PC 24:1_20:4

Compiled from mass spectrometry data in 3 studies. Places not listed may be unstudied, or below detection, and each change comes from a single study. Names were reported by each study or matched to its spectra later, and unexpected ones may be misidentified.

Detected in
basal ganglia (Mus musculus): 2 studies
cerebellum (Mus musculus): 2 studies
hippocampus (Mus musculus): 2 studies
hypothalamus (Mus musculus): 2 studies
medulla (Mus musculus): 2 studies
midbrain (Mus musculus): 2 studies
pons (Mus musculus): 2 studies
thalamus (Mus musculus): 2 studies
MIA PaCa-2 cells (Homo sapiens): 1 study
cerebral cortex (Mus musculus): 1 study
olfactory bulb (Mus musculus): 1 study

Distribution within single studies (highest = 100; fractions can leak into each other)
Mus musculus: medulla 100, pons 89, thalamus 74, midbrain 56, down to hippocampus 16

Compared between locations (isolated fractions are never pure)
cerebellum vs cerebral cortex [brain regions of 92-week-old wild-type C57BL/6N mice]: 2x higher (n=16)